== PF3D7_0424600 (Plasmodium RESA N-terminal domain-containing protein), Plasmodium falciparum ==

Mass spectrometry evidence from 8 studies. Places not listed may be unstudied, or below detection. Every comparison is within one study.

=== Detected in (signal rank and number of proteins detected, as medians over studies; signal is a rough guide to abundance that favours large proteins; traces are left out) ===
- gametocytes | no. 35 of 4300 (1 study)
- asexual blood stage (Plasmodium falciparum with Homo sapiens) | no. 93 of 5900 (1 study)
- cultured cells | no. 120 of 3500 (3 studies, 110 to 120)
- cultured cells (Plasmodium falciparum with Homo sapiens) | no. 190 of 2500 (1 study)
- stage V gametocytes | no. 840 of 2300 (1 study)

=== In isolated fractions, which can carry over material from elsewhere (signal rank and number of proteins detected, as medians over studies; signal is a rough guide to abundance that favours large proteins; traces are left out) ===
- gametocytes, 45-60% sucrose fraction | no. 320 of 1700 (1 study)
- gametocytes, 35-45% sucrose fraction | no. 420 of 1700 (1 study)

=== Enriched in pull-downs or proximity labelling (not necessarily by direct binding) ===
- probe pull-downs from saponin-freed Plasmodium falciparum 3D7 blood-stage parasites | probe 1590 pull-down vs DMSO control | quantified only in probe 1590 (n=3)
- probe pull-downs from saponin-freed Plasmodium falciparum 3D7 blood-stage parasites | probe 1591 pull-down vs DMSO control | quantified only in probe 1591 (n=3)